# Drosophila melanogaster Acid phosphatase 1, isoform B (Acph-1)

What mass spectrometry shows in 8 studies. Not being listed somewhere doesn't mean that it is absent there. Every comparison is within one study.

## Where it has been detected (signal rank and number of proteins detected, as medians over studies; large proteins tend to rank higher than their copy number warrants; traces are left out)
embryo  rank 490 of 1600 (1 study)
midgut  rank 990 of 2400 (1 study)
testis  rank 2500 of 5700 (1 study)
S2R+ cells  rank 2500 of 4200 (1 study)
larva  rank 3100 of 5100 (2 studies, 3000 to 3200)
prepupa  rank 3600 of 6900 (1 study)
head  rank 3500 of 5800 (2 studies, 3000 to 4000)

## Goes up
POLγ exonuclease-deficient mtDNA mutator vs tamas wild-type control [whole third instar Drosophila melanogaster larvae]: 1.7-fold (n=4)
0 h RPF vs -4 h RPF [midguts of w1118 Drosophila melanogaster animals]: 1.6-fold (n=4)

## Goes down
heterozygous atg2 mutation vs mtDNA mutator alone [whole third instar Drosophila melanogaster larvae]: 1.5-fold (n=4)
heterozygous dilp1 mutation vs mtDNA mutator alone [whole third instar Drosophila melanogaster larvae]: 1.7-fold (n=4)